**SORD (Sorbitol dehydrogenase), Sus scrofa**

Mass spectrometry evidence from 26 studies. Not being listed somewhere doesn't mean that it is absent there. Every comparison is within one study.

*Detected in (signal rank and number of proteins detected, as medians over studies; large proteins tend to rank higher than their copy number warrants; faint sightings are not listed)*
liver	#22 of 3700 (2 studies, 9 to 34)
kidney	#60 of 3300 (1 study)
jejunum	#160 of 3500 (1 study)
ileum	#210 of 3300 (1 study)
pancreas	#670 of 6500 (2 studies, 85 to 1300)
endometrium	#600 of 5100 (1 study)
cecum	#500 of 3500 (1 study)
stomach fundus	#500 of 2400 (1 study)
duodenum	#600 of 3500 (1 study)
stomach pylorus	#630 of 3000 (1 study)
distal colon	#760 of 3200 (1 study)
jejunum	#520 of 1300 (1 study)
lung	#880 of 2800 (2 studies, 420 to 1300)
caudate nucleus	#1200 of 5100 (1 study)
cerebral cortex	#1300 of 4600 (1 study)
skeletal muscle	#1100 of 3000 (1 study)
granulosa cells	#1200 of 3100 (1 study)
jejunum (Sus scrofa domesticus with Porcine epidemic diarrhea virus)	#760 of 1300 (1 study)
lung	#1900 of 6100 (1 study)
proximal colon	#1400 of 3500 (1 study)
pancreatic ductal organoids	#2600 of 8300 (1 study)
lung lower lobe	#1800 of 3200 (1 study)
artery	#1400 of 2100 (1 study)
lung upper lobe	#1900 of 2900 (1 study)
right ventricle	#3200 of 5000 (1 study)
right atrium	#3400 of 5200 (1 study)
left atrium	#3400 of 5200 (1 study)
longissimus dorsi muscle	#3500 of 5100 (1 study)

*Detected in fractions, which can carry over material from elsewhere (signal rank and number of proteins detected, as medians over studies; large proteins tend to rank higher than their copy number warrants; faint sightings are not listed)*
liver, cytosol	#16 of 1300 (1 study)
liver, microsomes	#46 of 1600 (1 study)
kidney, cytosol	#88 of 1600 (1 study)
liver, microsomes	#100 of 1000 (2 studies, 70 to 130)
seminal plasma, extracellular vesicles	#300 of 1700 (3 studies, 280 to 460)

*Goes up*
blood plasma of female Yorkshire pigs depleted of abundant proteins, 36 h into the experiment; abdominal sepsis with early APRV vs sham laparotomy: 11-fold (n=4)
cytosolic fraction of kidney from weaned piglets; antioxidant supplementation vs none, both on mycotoxin-contaminated diet: 1.8-fold (n=4)
longissimus dorsi muscle of large-body Lijiang pigs; 6 months vs 0 months old, large-body Lijiang pigs: 2.1-fold (n=3)
longissimus dorsi muscle of small-body Lijiang pigs; 6 months vs 0 months old, small-body Lijiang pigs: 2.2-fold (n=3)

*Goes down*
jejunum of 7-day-old piglets; PEDV infection vs uninfected control: 1.9-fold (n=7)
skeletal muscle (tibialis cranialis) of 3.5-month-old pigs; Duchenne muscular dystrophy model (DMD exon 52 deletion) vs wild type: 1.9-fold (n=3)